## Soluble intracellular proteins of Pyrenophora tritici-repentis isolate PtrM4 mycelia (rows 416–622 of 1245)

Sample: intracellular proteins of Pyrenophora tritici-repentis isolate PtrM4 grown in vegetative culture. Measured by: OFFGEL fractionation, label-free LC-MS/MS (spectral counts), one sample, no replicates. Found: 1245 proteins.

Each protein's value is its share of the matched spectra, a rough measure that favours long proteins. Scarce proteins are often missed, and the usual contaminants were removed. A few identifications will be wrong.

  PTRT_08658 Pyrenophora tritici-repentis betaine aldehyde dehydrogenase (504 aa); 0.055%
  PTRT_01865 Pyrenophora tritici-repentis 60S ribosomal protein L10-B (222 aa); 0.055%
  PTRT_08935 Pyrenophora tritici-repentis 60S ribosomal protein L9-A (189 aa); 0.055%
  PTRT_05360 Pyrenophora tritici-repentis 40S ribosomal protein S10 (166 aa); 0.055%
  PTRT_04783 Pyrenophora tritici-repentis sorbitol dehydrogenase 2 (360 aa); 0.055%
  PTRT_07858 Pyrenophora tritici-repentis 40S ribosomal protein S13 (152 aa); 0.055%
  PTRT_10792 Pyrenophora tritici-repentis 40S ribosomal protein S24 (135 aa); 0.055%
  PTRT_01404 Pyrenophora tritici-repentis aminotransferase (471 aa); 0.053%
  PTRT_07042 Pyrenophora tritici-repentis conserved hypothetical protein (700 aa); 0.053%
  PTRT_07362 Pyrenophora tritici-repentis repressible acid phosphatase (442 aa); 0.053%
  PTRT_11209 Pyrenophora tritici-repentis aldoxime dehydratase (333 aa); 0.053%
  PTRT_02846 Pyrenophora tritici-repentis branched-chain-amino-acid aminotransferase (374 aa); 0.053%
  PTRT_10668 Pyrenophora tritici-repentis hypothetical protein (133 aa); 0.053%
  PTRT_01705 Pyrenophora tritici-repentis alcohol dehydrogenase (368 aa); 0.053%
  PTRT_09443 Pyrenophora tritici-repentis septin-8 (379 aa); 0.053%
  PTRT_09521 Pyrenophora tritici-repentis proteasome subunit alpha type-7 (274 aa); 0.053%
  PTRT_00518 Pyrenophora tritici-repentis dipeptidyl-peptidase 3 (754 aa); 0.053%
  PTRT_08565 Pyrenophora tritici-repentis hypothetical protein (400 aa); 0.052%
  PTRT_06202 Pyrenophora tritici-repentis linoleate diol synthase (Linoleate (8R)-dioxygenase) (1124 aa); 0.052%
  PTRT_02000 Pyrenophora tritici-repentis coatomer subunit alpha (1020 aa); 0.052%
  PTRT_02259 Pyrenophora tritici-repentis S-(hydroxymethyl)glutathione dehydrogenase (414 aa); 0.052%
  PTRT_00465 Pyrenophora tritici-repentis phosphomevalonate kinase (469 aa); 0.052%
  PTRT_07120 Pyrenophora tritici-repentis aldehyde dehydrogenase (502 aa); 0.052%
  PTRT_05647 Pyrenophora tritici-repentis urease accessory protein ureG (264 aa); 0.052%
  PTRT_03915 Pyrenophora tritici-repentis hypothetical protein (355 aa); 0.052%
  PTRT_11407 Pyrenophora tritici-repentis aldose reductase (299 aa); 0.05%
  PTRT_10622 Pyrenophora tritici-repentis 40S ribosomal protein S21 (87 aa); 0.05%
  PTRT_08510 Pyrenophora tritici-repentis 60S ribosomal protein L13 (214 aa); 0.05%
  PTRT_05809 Pyrenophora tritici-repentis 60S ribosomal protein L24 (160 aa); 0.05%
  PTRT_06264 Pyrenophora tritici-repentis 60S ribosomal protein L12 (166 aa); 0.05%
  PTRT_00018 Pyrenophora tritici-repentis D-galacturonic acid reductase (414 aa); 0.05%
  PTRT_11366 Pyrenophora tritici-repentis predicted protein (232 aa); 0.05%
  PTRT_08067 Pyrenophora tritici-repentis retinol dehydrogenase 12 (330 aa); 0.05%
  PTRT_08651 Pyrenophora tritici-repentis hypothetical protein (71 aa); 0.049%
  PTRT_05371 Pyrenophora tritici-repentis vacuolar ATP synthase subunit E (231 aa); 0.049%
  PTRT_01124 Pyrenophora tritici-repentis glutathione synthetase large chain (514 aa); 0.049%
  PTRT_04085 Pyrenophora tritici-repentis 3-oxoacyl-(acyl-carrier-protein) reductase (299 aa); 0.049%
  PTRT_04822 Pyrenophora tritici-repentis NADP-dependent leukotriene B4 12-hydroxydehydrogenase (355 aa); 0.049%
  PTRT_04857 Pyrenophora tritici-repentis glycolipid transfer protein HET-C2 (215 aa); 0.049%
  PTRT_05374 Pyrenophora tritici-repentis dienelactone hydrolase family protein (257 aa); 0.049%
  PTRT_03178 Pyrenophora tritici-repentis Poly(rC)-binding protein 4 (435 aa); 0.047%
  PTRT_04191 Pyrenophora tritici-repentis oxidoreductase ucpA (252 aa); 0.047%
  PTRT_08958 Pyrenophora tritici-repentis multisynthetase complex auxiliary component p43 (465 aa); 0.047%
  PTRT_08433 Pyrenophora tritici-repentis sarcosine oxidase (445 aa); 0.046%
  PTRT_11590 Pyrenophora tritici-repentis hypothetical protein similar to DSBA oxidoreductase (220 aa); 0.046%
  PTRT_04979 Pyrenophora tritici-repentis conserved hypothetical protein (178 aa); 0.046%
  PTRT_09836 Pyrenophora tritici-repentis spermidine synthase (293 aa); 0.046%
  PTRT_07548 Pyrenophora tritici-repentis ATP synthase subunit alpha, mitochondrial precursor (691 aa); 0.046%
  PTRT_11438 Pyrenophora tritici-repentis 60S ribosomal protein L18 (190 aa); 0.046%
  PTRT_09450 Pyrenophora tritici-repentis cysteinyl-tRNA synthetase (798 aa); 0.046%
  PTRT_02987 Pyrenophora tritici-repentis phospho-2-dehydro-3-deoxyheptonate aldolase (374 aa); 0.046%
  PTRT_05661 Pyrenophora tritici-repentis NADP-dependent alcohol dehydrogenase C (364 aa); 0.044%
  PTRT_03130 Pyrenophora tritici-repentis GMP synthase (542 aa); 0.044%
  PTRT_10467 Pyrenophora tritici-repentis 3-isopropylmalate dehydrogenase (366 aa); 0.044%
  PTRT_08408 Pyrenophora tritici-repentis conserved hypothetical protein (86 aa); 0.044%
  PTRT_07133 Pyrenophora tritici-repentis phospho-2-dehydro-3-deoxyheptonate aldolase (517 aa); 0.044%
  PTRT_00975 Pyrenophora tritici-repentis conserved hypothetical protein (151 aa); 0.044%
  PTRT_10632 Pyrenophora tritici-repentis salicylaldehyde dehydrogenase (493 aa); 0.044%
  PTRT_02103 Pyrenophora tritici-repentis phospholipase A-2-activating protein (771 aa); 0.043%
  PTRT_08882 Pyrenophora tritici-repentis conserved hypothetical protein (395 aa); 0.043%
  PTRT_02423 Pyrenophora tritici-repentis 3-ketoacyl-CoA thiolase B (426 aa); 0.043%
  PTRT_11199 Pyrenophora tritici-repentis hypothetical protein (99 aa); 0.043%
  PTRT_00550 Pyrenophora tritici-repentis elongation factor 1-beta (233 aa); 0.043%
  PTRT_10915 Pyrenophora tritici-repentis aspartyl aminopeptidase (605 aa); 0.043%
  PTRT_11242 Pyrenophora tritici-repentis L-galactonate dehydratase (449 aa); 0.043%
  PTRT_08262 Pyrenophora tritici-repentis glucosidase 2 subunit beta precursor (564 aa); 0.043%
  PTRT_05209 Pyrenophora tritici-repentis conserved hypothetical protein (230 aa); 0.041%
  PTRT_04002 Pyrenophora tritici-repentis actin-3 (197 aa); 0.041%
  PTRT_06101 Pyrenophora tritici-repentis aldehyde reductase 1 (339 aa); 0.041%
  PTRT_07708 Pyrenophora tritici-repentis alpha-mannosidase (1122 aa); 0.041%
  PTRT_03266 Pyrenophora tritici-repentis eukaryotic translation initiation factor 3 subunit E (434 aa); 0.041%
  PTRT_04459 Pyrenophora tritici-repentis 14-3-3 protein epsilon (265 aa); 0.041%
  PTRT_01459 Pyrenophora tritici-repentis aldose 1-epimerase (393 aa); 0.041%
  PTRT_08352 Pyrenophora tritici-repentis 40S ribosomal protein S16 (143 aa); 0.041%
  PTRT_06647 Pyrenophora tritici-repentis carboxypeptidase S1 (612 aa); 0.041%
  PTRT_07838 Pyrenophora tritici-repentis 60S acidic ribosomal protein P2 (113 aa); 0.041%
  PTRT_10446 Pyrenophora tritici-repentis 60S ribosomal protein L17 (188 aa); 0.041%
  PTRT_05175 Pyrenophora tritici-repentis conserved hypothetical protein (277 aa); 0.04%
  PTRT_02371 Pyrenophora tritici-repentis SH3 domain containing protein (245 aa); 0.04%
  PTRT_10264 Pyrenophora tritici-repentis peptide methionine sulfoxide reductase msrB/msrA (185 aa); 0.04%
  PTRT_00273 Pyrenophora tritici-repentis 60S ribosomal protein L16-B (203 aa); 0.04%
  PTRT_00884 Pyrenophora tritici-repentis ADP-ribosylation factor (184 aa); 0.04%
  PTRT_02628 Pyrenophora tritici-repentis 60S ribosomal protein L15 (201 aa); 0.04%
  PTRT_04373 Pyrenophora tritici-repentis outer mitochondrial membrane protein porin 1 (283 aa); 0.04%
  PTRT_00466 Pyrenophora tritici-repentis 60S ribosomal protein L35 (121 aa); 0.04%
  PTRT_03160 Pyrenophora tritici-repentis dipeptidyl-peptidase 5 precursor (731 aa); 0.04%
  PTRT_06443 Pyrenophora tritici-repentis actin (466 aa); 0.04%
  PTRT_05121 Pyrenophora tritici-repentis glutaminyl-tRNA synthetase (679 aa); 0.04%
  PTRT_08894 Pyrenophora tritici-repentis conserved hypothetical protein (272 aa); 0.04%
  PTRT_02792 Pyrenophora tritici-repentis proteasome component PRE4 (261 aa); 0.04%
  PTRT_10976 Pyrenophora tritici-repentis conserved hypothetical protein (313 aa); 0.04%
  PTRT_10541 Pyrenophora tritici-repentis 2-isopropylmalate synthase (569 aa); 0.04%
  PTRT_03123 Pyrenophora tritici-repentis NADP-dependent L-serine/L-allo-threonine dehydrogenase (265 aa); 0.04%
  PTRT_01583 Pyrenophora tritici-repentis superoxide dismutase, mitochondrial precursor (231 aa); 0.04%
  PTRT_00932 Pyrenophora tritici-repentis conserved hypothetical protein (254 aa); 0.038%
  PTRT_07868 Pyrenophora tritici-repentis endoplasmic reticulum and nuclear membrane protein Npl4 (656 aa); 0.038%
  PTRT_06211 Pyrenophora tritici-repentis tryptophan synthase beta chain (732 aa); 0.038%
  PTRT_10761 Pyrenophora tritici-repentis conserved hypothetical protein (544 aa); 0.038%
  PTRT_03702 Pyrenophora tritici-repentis ATP synthase subunit beta (499 aa); 0.038%
  PTRT_00903 Pyrenophora tritici-repentis delta-1-pyrroline-5-carboxylate dehydrogenase, mitochondrial precursor (549 aa); 0.038%
  PTRT_00022 Pyrenophora tritici-repentis branchpoint-bridging protein (564 aa); 0.038%
  PTRT_00133 Pyrenophora tritici-repentis glycogenin-2 (623 aa); 0.038%
  PTRT_05584 Pyrenophora tritici-repentis hypothetical protein (83 aa); 0.038%
  PTRT_05358 Pyrenophora tritici-repentis glucosamine 6-phosphate N-acetyltransferase (171 aa); 0.038%
  PTRT_08029 Pyrenophora tritici-repentis ribulose-phosphate 3-epimerase (253 aa); 0.038%
  PTRT_01893 Pyrenophora tritici-repentis CAP20-like protein (183 aa); 0.038%
  PTRT_08725 Pyrenophora tritici-repentis eukaryotic translation initiation factor 3 subunit M (439 aa); 0.038%
  PTRT_02546 Pyrenophora tritici-repentis T-complex protein 1 subunit gamma (549 aa); 0.036%
  PTRT_10772 Pyrenophora tritici-repentis pyruvate dehydrogenase E1 component subunit alpha (427 aa); 0.036%
  PTRT_07147 Pyrenophora tritici-repentis sorting nexin-3 (143 aa); 0.036%
  PTRT_02399 Pyrenophora tritici-repentis 60S ribosomal protein L7 (167 aa); 0.036%
  PTRT_02224 Pyrenophora tritici-repentis D-amino acid oxidase (361 aa); 0.036%
  PTRT_08818 Pyrenophora tritici-repentis betaine aldehyde dehydrogenase 2 (469 aa); 0.036%
  PTRT_03380 Pyrenophora tritici-repentis hypothetical protein (614 aa); 0.036%
  PTRT_09010 Pyrenophora tritici-repentis sulfite reductase hemoprotein beta-component (1530 aa); 0.036%
  PTRT_11524 Pyrenophora tritici-repentis conserved hypothetical protein (321 aa); 0.036%
  PTRT_00220 Pyrenophora tritici-repentis pyruvate decarboxylase (598 aa); 0.035%
  PTRT_04025 Pyrenophora tritici-repentis GPI-anchored cell wall beta-1,3-endoglucanase EglC (319 aa); 0.035%
  PTRT_06700 Pyrenophora tritici-repentis conserved hypothetical protein (133 aa); 0.035%
  PTRT_05401 Pyrenophora tritici-repentis conserved hypothetical protein (128 aa); 0.035%
  PTRT_05136 Pyrenophora tritici-repentis conserved hypothetical protein (71 aa); 0.035%
  PTRT_08235 Pyrenophora tritici-repentis synaptobrevin (197 aa); 0.035%
  PTRT_07254 Pyrenophora tritici-repentis 5',5'''-P-1,P-4-tetraphosphate phosphorylase 2 (333 aa); 0.035%
  PTRT_07109 Pyrenophora tritici-repentis 40S ribosomal protein S27 (83 aa); 0.035%
  PTRT_11172 Pyrenophora tritici-repentis HD domain containing protein (245 aa); 0.035%
  PTRT_05151 Pyrenophora tritici-repentis conserved hypothetical protein (107 aa); 0.035%
  PTRT_04412 Pyrenophora tritici-repentis MSP domain containing protein (293 aa); 0.035%
  PTRT_03645 Pyrenophora tritici-repentis O-acetylhomoserine (thiol)-lyase (460 aa); 0.033%
  PTRT_10786 Pyrenophora tritici-repentis zinc-binding oxidoreductase CipB (338 aa); 0.033%
  PTRT_04371 Pyrenophora tritici-repentis methionine aminopeptidase 2 (452 aa); 0.033%
  PTRT_08769 Pyrenophora tritici-repentis 60S ribosomal protein L11 (174 aa); 0.033%
  PTRT_05307 Pyrenophora tritici-repentis ruvB-like DNA helicase (463 aa); 0.033%
  PTRT_06432 Pyrenophora tritici-repentis conserved hypothetical protein (105 aa); 0.033%
  PTRT_05692 Pyrenophora tritici-repentis small COPII coat GTPase sar1 (168 aa); 0.033%
  PTRT_04026 Pyrenophora tritici-repentis proteasome subunit alpha type-5 (246 aa); 0.033%
  PTRT_11126 Pyrenophora tritici-repentis phosphatidylglycerol/phosphatidylinositol transfer protein precursor (168 aa); 0.033%
  PTRT_08615 Pyrenophora tritici-repentis galactokinase (518 aa); 0.032%
  PTRT_04245 Pyrenophora tritici-repentis 6-hydroxy-D-nicotine oxidase (559 aa); 0.032%
  PTRT_05696 Pyrenophora tritici-repentis 60S ribosomal protein L14 (147 aa); 0.032%
  PTRT_03539 Pyrenophora tritici-repentis hypothetical protein (59 aa); 0.032%
  PTRT_11712 Pyrenophora tritici-repentis conserved hypothetical protein (313 aa); 0.032%
  PTRT_04212 Pyrenophora tritici-repentis branched-chain-amino-acid aminotransferase (448 aa); 0.032%
  PTRT_06455 Pyrenophora tritici-repentis conserved hypothetical protein (329 aa); 0.032%
  PTRT_05342 Pyrenophora tritici-repentis citrate synthase, mitochondrial precursor (472 aa); 0.032%
  PTRT_08115 Pyrenophora tritici-repentis RNA binding domain containing protein (320 aa); 0.03%
  PTRT_07277 Pyrenophora tritici-repentis 6-phosphogluconolactonase (262 aa); 0.03%
  PTRT_06833 Pyrenophora tritici-repentis predicted protein (1495 aa); 0.03%
  PTRT_09205 Pyrenophora tritici-repentis hypothetical protein (840 aa); 0.03%
  PTRT_02693 Pyrenophora tritici-repentis hypothetical protein (121 aa); 0.03%
  PTRT_04558 Pyrenophora tritici-repentis FAD binding domain containing protein (510 aa); 0.03%
  PTRT_06715 Pyrenophora tritici-repentis argininosuccinate synthase (416 aa); 0.03%
  PTRT_11437 Pyrenophora tritici-repentis phosphoribosylaminoimidazole carboxylase (569 aa); 0.03%
  PTRT_01200 Pyrenophora tritici-repentis cyanovirin-N family protein (107 aa); 0.03%
  PTRT_03050 Pyrenophora tritici-repentis SH3 domain containing protein (1210 aa); 0.03%
  PTRT_10024 Pyrenophora tritici-repentis ATP-dependent RNA helicase DBP5 (487 aa); 0.03%
  PTRT_05366 Pyrenophora tritici-repentis conserved hypothetical protein (524 aa); 0.03%
  PTRT_07829 Pyrenophora tritici-repentis minor allergen Alt a 7 (205 aa); 0.03%
  PTRT_10483 Pyrenophora tritici-repentis 40S ribosomal protein S25 (98 aa); 0.03%
  PTRT_12108 Pyrenophora tritici-repentis 3-isopropylmalate dehydrogenase (358 aa); 0.03%
  PTRT_10017 Pyrenophora tritici-repentis ran-specific GTPase-activating protein 1 (250 aa); 0.03%
  PTRT_08960 Pyrenophora tritici-repentis UDP-glucose 4-epimerase (376 aa); 0.03%
  PTRT_04342 Pyrenophora tritici-repentis conserved hypothetical protein (1058 aa); 0.03%
  PTRT_01852 Pyrenophora tritici-repentis conserved hypothetical protein (664 aa); 0.03%
  PTRT_00678 Pyrenophora tritici-repentis serine/threonine-protein kinase cot-1 (631 aa); 0.03%
  PTRT_00406 Pyrenophora tritici-repentis phosphorylcholine phosphatase (358 aa); 0.03%
  PTRT_04757 Pyrenophora tritici-repentis scytalone dehydratase (188 aa); 0.03%
  PTRT_06709 Pyrenophora tritici-repentis sulfite reductase flavoprotein component (1080 aa); 0.03%
  PTRT_00998 Pyrenophora tritici-repentis GTP cyclohydrolase II (519 aa); 0.03%
  PTRT_01474 Pyrenophora tritici-repentis conserved hypothetical protein (213 aa); 0.03%
  PTRT_05129 Pyrenophora tritici-repentis carnitine O-acetyltransferase (608 aa); 0.03%
  PTRT_00048 Pyrenophora tritici-repentis protein phosphatase PP2A regulatory subunit A (614 aa); 0.03%
  PTRT_05220 Pyrenophora tritici-repentis conserved hypothetical protein (490 aa); 0.03%
  PTRT_07379 Pyrenophora tritici-repentis FAD binding domain containing protein (507 aa); 0.03%
  PTRT_11511 Pyrenophora tritici-repentis 5-oxoprolinase (1397 aa); 0.03%
  PTRT_11478 Pyrenophora tritici-repentis NAD-specific glutamate dehydrogenase (1069 aa); 0.03%
  PTRT_05920 Pyrenophora tritici-repentis importin subunit alpha-1 (552 aa); 0.03%
  PTRT_00126 Pyrenophora tritici-repentis glutaminase A (807 aa); 0.029%
  PTRT_02830 Pyrenophora tritici-repentis Rho-GTPase-activating protein 8 (841 aa); 0.029%
  PTRT_07350 Pyrenophora tritici-repentis 3-carboxymuconate cyclase (384 aa); 0.029%
  PTRT_01007 Pyrenophora tritici-repentis D-3-phosphoglycerate dehydrogenase (484 aa); 0.029%
  PTRT_06049 Pyrenophora tritici-repentis conserved hypothetical protein (269 aa); 0.029%
  PTRT_01982 Pyrenophora tritici-repentis trehalose-phosphatase (870 aa); 0.029%
  PTRT_04192 Pyrenophora tritici-repentis succinate-semialdehyde dehydrogenase (502 aa); 0.029%
  PTRT_05987 Pyrenophora tritici-repentis dihydroxyacetone kinase (593 aa); 0.029%
  PTRT_10447 Pyrenophora tritici-repentis rRNA 2'-O-methyltransferase fibrillarin (306 aa); 0.029%
  PTRT_10063 Pyrenophora tritici-repentis versicolorin reductase (269 aa); 0.029%
  PTRT_06774 Pyrenophora tritici-repentis T-complex protein 1 subunit epsilon (543 aa); 0.029%
  PTRT_11076 Pyrenophora tritici-repentis phospholipase/Carboxylesterase superfamily protein (245 aa); 0.029%
  PTRT_08577 Pyrenophora tritici-repentis pyruvate dehydrogenase E1 component subunit beta (375 aa); 0.029%
  PTRT_06196 Pyrenophora tritici-repentis malate synthase (526 aa); 0.029%
  PTRT_01072 Pyrenophora tritici-repentis esterase/lipase/thioesterase (344 aa); 0.027%
  PTRT_00569 Pyrenophora tritici-repentis hemin import ATP-binding protein hmuV (507 aa); 0.027%
  PTRT_02594 Pyrenophora tritici-repentis neutral ceramidase precursor (751 aa); 0.027%
  PTRT_11905 Pyrenophora tritici-repentis peptidyl-prolyl cis-trans isomerase H (182 aa); 0.027%
  PTRT_08770 Pyrenophora tritici-repentis conserved hypothetical protein (222 aa); 0.027%
  PTRT_05539 Pyrenophora tritici-repentis conserved hypothetical protein (942 aa); 0.027%
  PTRT_00773 Pyrenophora tritici-repentis conserved hypothetical protein (189 aa); 0.027%
  PTRT_02092 Pyrenophora tritici-repentis glyoxylate reductase (336 aa); 0.027%
  PTRT_00929 Pyrenophora tritici-repentis GPI anchored CFEM domain containing protein (202 aa); 0.027%
  PTRT_00047 Pyrenophora tritici-repentis glutaredoxin domain containing protein (103 aa); 0.027%
  PTRT_09803 Pyrenophora tritici-repentis thymine dioxygenase (343 aa); 0.027%
  PTRT_07953 Pyrenophora tritici-repentis dipeptidyl-peptidase 5 precursor (749 aa); 0.026%
  PTRT_06073 Pyrenophora tritici-repentis conserved hypothetical protein (375 aa); 0.026%
  PTRT_01283 Pyrenophora tritici-repentis purine nucleoside phosphorylase 1 (320 aa); 0.026%
  PTRT_00371 Pyrenophora tritici-repentis conserved hypothetical protein (1409 aa); 0.026%
  PTRT_09469 Pyrenophora tritici-repentis glutamyl-tRNA synthetase (642 aa); 0.026%
  PTRT_01017 Pyrenophora tritici-repentis 1,2-dihydroxy-3-keto-5-methylthiopentene dioxygenase (176 aa); 0.026%